Title: MXRA5, Matrix remodeling associated 5 in Macaca mulatta

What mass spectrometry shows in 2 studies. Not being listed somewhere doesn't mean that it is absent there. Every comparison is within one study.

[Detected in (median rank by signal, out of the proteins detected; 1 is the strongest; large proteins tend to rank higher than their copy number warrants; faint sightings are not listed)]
• facial skin  rank 1300 of 3400 (1 study)
• aortic arch  rank 1700 of 4800 (1 study)
• spleen  rank 2600 of 6400 (1 study)
• carotid artery  rank 2200 of 4500 (1 study)

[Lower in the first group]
• gestation day 110 vs day 85 [albumin-depleted amniotic fluid from pregnant rhesus macaques]: 1.7× (n=7)
• gestation day 135 vs day 85 [albumin-depleted amniotic fluid from pregnant rhesus macaques]: 2× (n=7)